Lipids in Arabidopsis thaliana seedling shoots by positive-mode LC-MS without ion mobility

This sample is total lipid extracted from the aerial parts of 17-day-old Arabidopsis thaliana Col-0 plants grown on Murashige and Skoog agar at 22 °C in a 16-hour light cycle. It was analysed by reversed-phase LC and positive-mode time-of-flight mass spectrometry with the ion mobility separation switched off. Leaf lipids are dominated by chloroplast galactolipids (MGDG, DGDG), extraplastidic phospholipids such as PC and PE, and smaller amounts of sulfolipid and storage lipids.

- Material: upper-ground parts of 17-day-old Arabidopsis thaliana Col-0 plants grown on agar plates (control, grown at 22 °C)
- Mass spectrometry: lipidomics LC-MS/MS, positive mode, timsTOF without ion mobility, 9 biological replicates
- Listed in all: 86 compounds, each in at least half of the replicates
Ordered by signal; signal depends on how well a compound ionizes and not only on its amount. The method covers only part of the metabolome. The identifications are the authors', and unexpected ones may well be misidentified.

| Rank | Metabolite |
| --- | --- |
| 1 | MGDG 16:3_18:3 |
| 2 | PC 18:2_18:3 |
| 3 | PC 18:2_18:2 |
| 4 | PC 16:0_18:2 |
| 5 | PC 16:0_18:3 |
| 6 | PC 18:3_18:3 |
| 7 | PC 18:0_18:3 |
| 8 | DGDG 18:3_18:3 |
| 9 | PE 16:0_18:2 |
| 10 | PC 18:1_18:1 |
| 11 | PG 16:1_18:3 |
| 12 | PE 18:2_18:3 |
| 13 | PC 16:0_18:1 |
| 14 | MGDG 16:2_18:3 |
| 15 | PE 16:0_18:3 |
| 16 | PE 18:2_18:2 |
| 17 | PC 36:4 |
| 18 | DGDG 16:0_18:3 |
| 19 | SQDG 16:0_18:3 |
| 20 | MGDG 16:2_18:2 |
| 21 | PG 16:0_18:3 |
| 22 | MGDG 18:2_18:3 |
| 23 | PC 16:1_18:3 |
| 24 | PE 18:3_18:3 |
| 25 | MGDG 16:0_18:3 |
| 26 | PG 16:1_18:2 |
| 27 | PG 16:0_18:2 |
| 28 | PC 36:3 |
| 29 | DG 16:0_18:3 |
| 30 | PC 18:2_16:3 |
| 31 | DGDG 16:0_18:2 |
| 32 | PC 20:1_18:3 |
| 33 | PI 34:2 |
| 34 | MGDG 16:0_18:2 |
| 35 | PI 34:3 |
| 36 | PC 38:5 |
| 37 | PC 16:0_16:1 |
| 38 | PE 18:1_18:2 |
| 39 | PC 17:1_18:2 |
| 40 | PG 16:0_18:1 |
| 41 | PC 16:0_16:3 |
| 42 | PC 17:0_18:2 |
| 43 | DG 18:2_18:3 |
| 44 | PC 32:2 |
| 45 | PC 15:0_18:2 |
| 46 | PC 33:3 |
| 47 | PE 18:0_18:2 |
| 48 | DGDG 16:3_18:3 |
| 49 | MGDG 18:1_18:3 |
| 50 | PC 18:0_18:1 |
| 51 | PE 41:6 |
| 52 | DG 18:2_18:2 |
| 53 | DGDG 18:2_18:3 |
| 54 | PC 16:3_18:3 |
| 55 | PC 36:2 |
| 56 | PC 38:3 |
| 57 | SQDG 18:3_18:3 |
| 58 | DG 18:3_18:3 |
| 59 | HexCer 18:1;O3/24:0;O |
| 60 | DG 18:1_18:2 |
| 61 | MGDG 16:0_18:1 |
| 62 | PC 42:4 |
| 63 | TG 18:2_18:3_18:3 |
| 64 | HexCer 18:1;O3/24:1;O |
| 65 | PE 16:0_18:1 |
| 66 | AHexSIS 16:0 |
| 67 | DGDG 18:1_18:3 |
| 68 | PE 42:2 |
| 69 | PE 38:7 |
| 70 | DG 18:0_18:2 |
| 71 | DGDG 18:0_18:3 |
| 72 | TG 18:2_18:2_18:3 |
| 73 | DG 16:0_18:1 |
| 74 | DGDG 16:0_18:1 |
| 75 | PE 36:2 |
| 76 | LPC 18:3 |
| 77 | LPC 16:0 |
| 78 | PC 16:0_16:0 |
| 79 | MGDG 18:1_18:2 |
| 80 | LPC 18:2 |
| 81 | TG 18:3_18:3_18:3 |
| 82 | AHexSIS 18:2 |
| 83 | AHexCAS 16:0 |
| 84 | TG 16:0_18:3_18:3 |
| 85 | TG 16:2_18:2_18:3 |
| 86 | TG 16:3_18:3_18:3 |

MGDG 16:3_18:3, the hallmark plastid galactolipid of 16:3 plants like Arabidopsis, heads the list. Close behind are PC species rich in polyunsaturated 18-carbon chains. Minor species include diacylglycerols, triacylglycerols and glucosylceramides with very-long-chain hydroxylated fatty acids, though signal strength here depends strongly on lipid class. The nine replicates are repeat measurements drawn from three pooled biological samples, so they are not independent.